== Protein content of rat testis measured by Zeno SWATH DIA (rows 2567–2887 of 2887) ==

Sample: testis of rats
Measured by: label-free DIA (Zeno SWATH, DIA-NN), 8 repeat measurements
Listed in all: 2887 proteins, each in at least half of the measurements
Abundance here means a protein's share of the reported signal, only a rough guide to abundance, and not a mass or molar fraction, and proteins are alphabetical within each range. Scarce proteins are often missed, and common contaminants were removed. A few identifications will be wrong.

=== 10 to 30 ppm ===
Symbol,Name
A1cf,APOBEC1 complementation factor
Aass,"Alpha-aminoadipic semialdehyde synthase, mitochondrial"
Abcg2,Broad substrate specificity ATP-binding cassette transporter ABCG2
Alkbh5,RNA demethylase ALKBH5
Ap3m2,AP-3 complex subunit mu-2
Apcs,Serum amyloid P-component
App,Amyloid-beta precursor protein
Arfgap1,ADP-ribosylation factor GTPase-activating protein 1
As3mt,Arsenite methyltransferase
Asap1,"Arf-GAP with SH3 domain, ANK repeat and PH domain-containing protein 1"
Aspa,Aspartoacylase
Atg5,Autophagy protein 5
Atp1a4,Sodium/potassium-transporting ATPase subunit alpha-4
B0BNC9,Quinone oxidoreductase-like protein 2
Baiap2l1,BAR/IMD domain-containing adapter protein 2-like 1
Bdh2,Dehydrogenase/reductase SDR family member 6
Bop1,Ribosome biogenesis protein BOP1
Borcs6,BLOC-1-related complex subunit 6
Casp1,Caspase-1
Cfap206,Cilia- and flagella-associated protein 206
Chn1,N-chimaerin
Ciao3,Cytosolic iron-sulfur assembly component 3
Cndp1,Beta-Ala-His dipeptidase
Commd3,COMM domain-containing protein 3
Custos,Protein CUSTOS
Cyp19a1,Aromatase
Dars2,"Aspartate--tRNA ligase, mitochondrial"
Dgka,Diacylglycerol kinase alpha
Dlg1,Disks large homolog 1
Dnai1,Dynein axonemal intermediate chain 1
Ece1,Endothelin-converting enzyme 1
Echdc3,"Enoyl-CoA hydratase domain-containing protein 3, mitochondrial"
Ecsit,"Evolutionarily conserved signaling intermediate in Toll pathway, mitochondrial"
Efnb1,Ephrin-B1
Eif2ak2,"Interferon-induced, double-stranded RNA-activated protein kinase"
Elac2,Zinc phosphodiesterase ELAC protein 2
Epb41l5,Band 4.1-like protein 5
Erc1,ELKS/Rab6-interacting/CAST family member 1
F10,Coagulation factor X
Fam234a,Protein FAM234A
Fmo5,Flavin-containing monooxygenase 5
Fut11,GDP-fucose protein O-fucosyltransferase 4
Galns,N-acetylgalactosamine-6-sulfatase
Galt,Galactose-1-phosphate uridylyltransferase
Glrx,Glutaredoxin-1
Golga7,Golgin subfamily A member 7
Golph3,Golgi phosphoprotein 3
Gosr1,Golgi SNAP receptor complex member 1
Grk2,Beta-adrenergic receptor kinase 1
Gucy1b1,Guanylate cyclase soluble subunit beta-1
H1-7,Testis-specific H1 histone
Hcfc2,Host cell factor 2
Hormad1,HORMA domain-containing protein 1
Hras,GTPase HRas
Igf1,Insulin-like growth factor 1
Iqcg,Dynein regulatory complex protein 9
Iqub,IQ motif and ubiquitin-like domain-containing protein
Ireb2,Iron-responsive element-binding protein 2
Man1b1,"Endoplasmic reticulum mannosyl-oligosaccharide 1,2-alpha-mannosidase"
Map4k3,Mitogen-activated protein kinase kinase kinase kinase 3
Med4,Mediator of RNA polymerase II transcription subunit 4
Mical1,[F-actin]-monooxygenase MICAL1
Mphosph8,M-phase phosphoprotein 8
Mrc2,C-type mannose receptor 2
Mrpl2,Large ribosomal subunit protein uL2m
Mrps25,Small ribosomal subunit protein mS25
Mrps26,Small ribosomal subunit protein mS26
Msi1,RNA-binding protein Musashi homolog 1
Mug2,Murinoglobulin-2
Mvk,Mevalonate kinase
Ncdn,Neurochondrin
Ndufaf6,"NADH dehydrogenase (ubiquinone) complex I, assembly factor 6"
Nek7,Serine/threonine-protein kinase Nek7
Nes,Nestin
Neu1,Sialidase-1
Nherf2,Na(+)/H(+) exchange regulatory cofactor NHE-RF2
Nisch,Nischarin
Nqo1,NAD(P)H dehydrogenase [quinone] 1
Numbl,Numb-like protein
Pawr,PRKC apoptosis WT1 regulator protein
Pelp1,"Proline-, glutamic acid- and leucine-rich protein 1"
Pex5,Peroxisomal targeting signal 1 receptor
Pex5l,PEX5-related protein
Pex6,Peroxisomal ATPase PEX6
Pfkfb4,"6-phosphofructo-2-kinase/fructose-2,6-bisphosphatase 4"
Pip4k2a,Phosphatidylinositol 5-phosphate 4-kinase type-2 alpha
Plcb1,"1-phosphatidylinositol 4,5-bisphosphate phosphodiesterase beta-1"
Plppr4,Phospholipid phosphatase-related protein type 4
Pnpla7,Patatin-like phospholipase domain-containing protein 7
Pold1,DNA polymerase delta catalytic subunit
Polr2e,"DNA-directed RNA polymerases I, II, and III subunit RPABC1"
Ppm1f,Protein phosphatase 1F
Prkaa1,5'-AMP-activated protein kinase catalytic subunit alpha-1
Prkacb,cAMP-dependent protein kinase catalytic subunit beta
Prkcb,Protein kinase C beta type
Prkci,Protein kinase C iota type
Prmt7,Protein arginine N-methyltransferase 7
Prx,Periaxin
Ptgfrn,Prostaglandin F2 receptor negative regulator
Ptma,Prothymosin alpha
Ptpn6,Tyrosine-protein phosphatase non-receptor type 6
Q6AY72,UPF0449 protein C19orf25 homolog
Reep4,Receptor expression-enhancing protein 4
Rnf40,E3 ubiquitin-protein ligase BRE1B
Scly,Selenocysteine lyase
Selenof,Selenoprotein F
Selenos,Selenoprotein S
Septin5,Septin-5
Serpinb1a,Leukocyte elastase inhibitor A
Sfswap,"Splicing factor, suppressor of white-apricot homolog"
Shbg,Sex hormone-binding globulin
Shc3,SHC-transforming protein 3
Slc15a1,Solute carrier family 15 member 1
Slc22a5,Organic cation/carnitine transporter 2
Slc44a2,Choline transporter-like protein 2
Snx17,Sorting nexin-17
Spcs3,Signal peptidase complex subunit 3
Speg,Striated muscle-specific serine/threonine-protein kinase
Sphk1,Sphingosine kinase 1
Srr,Serine racemase
Stat5b,Signal transducer and activator of transcription 5B
Steap4,Metalloreductase STEAP4
Syt17,Synaptotagmin-17
Taok1,Serine/threonine-protein kinase TAO1
Tap1,Antigen peptide transporter 1
Timm10b,Mitochondrial import inner membrane translocase subunit Tim10 B
Tinagl1,Tubulointerstitial nephritis antigen-like
Tnp2,Nuclear transition protein 2
Tprg1l,Tumor protein p63-regulated gene 1-like protein
Tprkb,EKC/KEOPS complex subunit Tprkb
Tsc22d4,TSC22 domain family protein 4
Ttc9c,Tetratricopeptide repeat protein 9C
Txndc15,Thioredoxin domain-containing protein 15
Tyms,Thymidylate synthase
Ube2f,NEDD8-conjugating enzyme UBE2F
Ugdh,UDP-glucose 6-dehydrogenase
Uhrf1,E3 ubiquitin-protein ligase UHRF1
Usp19,Ubiquitin carboxyl-terminal hydrolase 19
Usp28,Ubiquitin carboxyl-terminal hydrolase 28
Usp42,Ubiquitin carboxyl-terminal hydrolase 42
Usp46,Ubiquitin carboxyl-terminal hydrolase 46
Vps35l,VPS35 endosomal protein-sorting factor-like
Vwa1,von Willebrand factor A domain-containing protein 1
Wasf1,Actin-binding protein WASF1
Wdr44,WD repeat-containing protein 44
Xpnpep3,Xaa-Pro aminopeptidase 3
Yme1l1,ATP-dependent zinc metalloprotease YME1L1
Znf622,Cytoplasmic 60S subunit biogenesis factor ZNF622

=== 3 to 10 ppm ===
Gene,Name
Abca2,ATP-binding cassette sub-family A member 2
Abcb1,ATP-dependent translocase ABCB1
Abcb8,Mitochondrial potassium channel ATP-binding subunit
Adgrg1,Adhesion G-protein coupled receptor G1
Ag2,Uncharacterized protein C11orf96 homolog
Agrn,Agrin
Ankle2,Ankyrin repeat and LEM domain-containing protein 2
Aox2,Aldehyde oxidase 2
Apba1,Amyloid-beta A4 precursor protein-binding family A member 1
Arhgap35,Rho GTPase-activating protein 35
Armcx3,Armadillo repeat-containing X-linked protein 3
Arrb1,Beta-arrestin-1
Atat1,Alpha-tubulin N-acetyltransferase 1
Atp7a,Copper-transporting ATPase 1
Azgp1,Zinc-alpha-2-glycoprotein
Bad,Bcl2-associated agonist of cell death
Bckdk,Branched-chain alpha-ketoacid dehydrogenase kinase
Brcc3,Lys-63-specific deubiquitinase BRCC36
Calcoco1,Calcium-binding and coiled-coil domain-containing protein 1
Camsap1,Calmodulin-regulated spectrin-associated protein 1
Camsap2,Calmodulin-regulated spectrin-associated protein 2
Carm1,Histone-arginine methyltransferase CARM1
Carnmt1,Carnosine N-methyltransferase
Cask,Peripheral plasma membrane protein CASK
Chm,Rab proteins geranylgeranyltransferase component A 1
Colec12,Collectin-12
Coq4,"Ubiquinone biosynthesis protein COQ4 homolog, mitochondrial"
Crtc2,CREB-regulated transcription coactivator 2
Ctbs,Di-N-acetylchitobiase
Cybc1,Cytochrome b-245 chaperone 1
Cyth3,Cytohesin-3
Dcaf11,DDB1- and CUL4-associated factor 11
Dhodh,"Dihydroorotate dehydrogenase (quinone), mitochondrial"
Dlg4,Disks large homolog 4
Dmgdh,"Dimethylglycine dehydrogenase, mitochondrial"
Dnmt1,DNA (cytosine-5)-methyltransferase 1
Dpyd,Dihydropyrimidine dehydrogenase [NADP(+)]
Efemp1,EGF-containing fibulin-like extracellular matrix protein 1
Eif1ad,Probable RNA-binding protein EIF1AD
Enpp3,Ectonucleotide pyrophosphatase/phosphodiesterase family member 3
Esam,Endothelial cell-selective adhesion molecule
Fam3c,Protein FAM3C
Fcer1g,High affinity immunoglobulin epsilon receptor subunit gamma
Fcn1,Ficolin-1
Fer,Tyrosine-protein kinase Fer
Fgfr1op2,FGFR1 oncogene partner 2 homolog
Fkbpl,FK506-binding protein-like
Fmo1,Flavin-containing monooxygenase 1
Fnbp1,Formin-binding protein 1
Frmd8,FERM domain-containing protein 8
Ftsj3,pre-rRNA 2'-O-ribose RNA methyltransferase FTSJ3
Gcc2,GRIP and coiled-coil domain-containing protein 2
Gimap4,GTPase IMAP family member 4
Glmp,Glycosylated lysosomal membrane protein
GLTP,Glycolipid transfer protein
Gpld1,Phosphatidylinositol-glycan-specific phospholipase D
Gucy1a1,Guanylate cyclase soluble subunit alpha-1
Hace1,E3 ubiquitin-protein ligase HACE1
Hopx,Homeodomain-only protein
Ikbkg,NF-kappa-B essential modulator
Il1rap,Interleukin-1 receptor accessory protein
Ints14,Integrator complex subunit 14
Irgm,Immunity-related GTPase family M protein
Itfg1,T-cell immunomodulatory protein
Itga7,Integrin alpha-7
Itpka,Inositol-trisphosphate 3-kinase A
Itpr3,"Inositol 1,4,5-trisphosphate-gated calcium channel ITPR3"
Jmjd8,JmjC domain-containing protein 8
Kcnab2,Voltage-gated potassium channel subunit beta-2
Kif5c,Kinesin heavy chain isoform 5C
Klhl22,Kelch-like protein 22
Lipa,Lysosomal acid lipase/cholesteryl ester hydrolase
Llgl1,Lethal(2) giant larvae protein homolog 1
Ltv1,Protein LTV1 homolog
Lxn,Latexin
Lyrm9,LYR motif-containing protein 9
Lysmd1,LysM and putative peptidoglycan-binding domain-containing protein 1
Magi2,"Membrane-associated guanylate kinase, WW and PDZ domain-containing protein 2"
Mark1,Serine/threonine-protein kinase MARK1
Mark3,MAP/microtubule affinity-regulating kinase 3
Mbl2,Mannose-binding protein C
Micu1,"Calcium uptake protein 1, mitochondrial"
Mindy1,Ubiquitin carboxyl-terminal hydrolase MINDY-1
Mlst8,Target of rapamycin complex subunit LST8
Mrpl22,Large ribosomal subunit protein uL22m
Mrrf,"Ribosome-recycling factor, mitochondrial"
Mtfr1l,Mitochondrial fission regulator 1-like
Mycbpap,MYCBP-associated protein
Myl4,Myosin light chain 4
Nceh1,Neutral cholesterol ester hydrolase 1
Ndel1,Nuclear distribution protein nudE-like 1
Nfkbib,NF-kappa-B inhibitor beta
Nfyc,Nuclear transcription factor Y subunit gamma
Nlrx1,NLR family member X1
Nop16,Nucleolar protein 16
Nucks1,Nuclear ubiquitous casein and cyclin-dependent kinase substrate 1
P3h1,Prolyl 3-hydroxylase 1
Paf1,RNA polymerase II-associated factor 1 homolog
Pag1,Phosphoprotein associated with glycosphingolipid-enriched microdomains 1
Pals1,Protein PALS1
Pars2,"Probable proline--tRNA ligase, mitochondrial"
Pde10a,"cAMP and cAMP-inhibited cGMP 3',5'-cyclic phosphodiesterase 10A"
Pdp2,"[Pyruvate dehydrogenase [acetyl-transferring]]-phosphatase 2, mitochondrial"
Pecam1,Platelet endothelial cell adhesion molecule
Phactr1,Phosphatase and actin regulator 1
Phaf1,Phagosome assembly factor 1
Phrf1,PHD and RING finger domain-containing protein 1
Pip5k1c,Phosphatidylinositol 4-phosphate 5-kinase type-1 gamma
Pisd,"Phosphatidylserine decarboxylase proenzyme, mitochondrial"
Pitpnm1,Membrane-associated phosphatidylinositol transfer protein 1
Pla2g15,Lysosomal phospholipase A and acyltransferase
Plcb4,"1-phosphatidylinositol 4,5-bisphosphate phosphodiesterase beta-4"
Plcg1,"1-phosphatidylinositol 4,5-bisphosphate phosphodiesterase gamma-1"
Plcl1,Inactive phospholipase C-like protein 1
Plod1,"Procollagen-lysine,2-oxoglutarate 5-dioxygenase 1"
Plod3,Multifunctional procollagen lysine hydroxylase and glycosyltransferase LH3
Poglut1,Protein O-glucosyltransferase 1
Pomgnt2,"Protein O-linked-mannose beta-1,4-N-acetylglucosaminyltransferase 2"
Ppfia3,Liprin-alpha-3
Ppp1r14a,Protein phosphatase 1 regulatory subunit 14A
Ppp1r14b,Protein phosphatase 1 regulatory subunit 14B
Prkca,Protein kinase C alpha type
Ptpra,Receptor-type tyrosine-protein phosphatase alpha
Q5M951,UPF0688 protein C1orf174 homolog
Rabepk,Rab9 effector protein with kelch motifs
Rbm47,RNA-binding protein 47
Renbp,N-acylglucosamine 2-epimerase
Ric8a,Chaperone Ric-8A
Rilpl1,RILP-like protein 1
Ripor1,Rho family-interacting cell polarization regulator 1
Rnaseh2a,Ribonuclease H2 subunit A
Rrs1,Ribosome biogenesis regulatory protein homolog
Rsrc2,Arginine/serine-rich coiled-coil protein 2
S100a1,Protein S100-A1
Serpina10,Protein Z-dependent protease inhibitor
Sgip1,SH3-containing GRB2-like protein 3-interacting protein 1
Shc1,SHC-transforming protein 1
Shoc2,Leucine-rich repeat protein SHOC-2
Skap2,Src kinase-associated phosphoprotein 2
Slc12a4,Solute carrier family 12 member 4
Slc12a5,Solute carrier family 12 member 5
Slc4a2,Anion exchange protein 2
Slc4a7,Sodium bicarbonate cotransporter 3
Smad2,Mothers against decapentaplegic homolog 2
Spz1,Spermatogenic leucine zipper protein 1
Sqle,Squalene monooxygenase
Srgap2,SLIT-ROBO Rho GTPase-activating protein 2
Stx6,Syntaxin-6
Taf6,Transcription initiation factor TFIID subunit 6
Taok2,Serine/threonine-protein kinase TAO2
Tbl3,Transducin beta-like protein 3
Tektl1,Tektin-like protein 1
Tfip11,Tuftelin-interacting protein 11
Tmub1,Transmembrane and ubiquitin-like domain-containing protein 1
Trio,Triple functional domain protein
Vwf,von Willebrand factor
Wdr91,WD repeat-containing protein 91
Zfand6,AN1-type zinc finger protein 6

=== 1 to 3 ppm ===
Gene,Description
Amz2,Archaemetzincin-2
Atp6ap1,V-type proton ATPase subunit S1
Card9,Caspase recruitment domain-containing protein 9
Cdc42ep1,Cdc42 effector protein 1
Clstn1,Calsyntenin-1
Dusp15,Dual specificity protein phosphatase 15
Gmeb2,Glucocorticoid modulatory element-binding protein 2
Gpr37,Prosaposin receptor GPR37
Madd,MAP kinase-activating death domain protein
Pja2,E3 ubiquitin-protein ligase Praja-2
Plaat3,Phospholipase A and acyltransferase 3
Q6MG12,Uncharacterized protein C6orf136 homolog
Rnase4,Ribonuclease 4
Tecpr1,Tectonin beta-propeller repeat-containing protein 1
Zfp36l1,mRNA decay activator protein ZFP36L1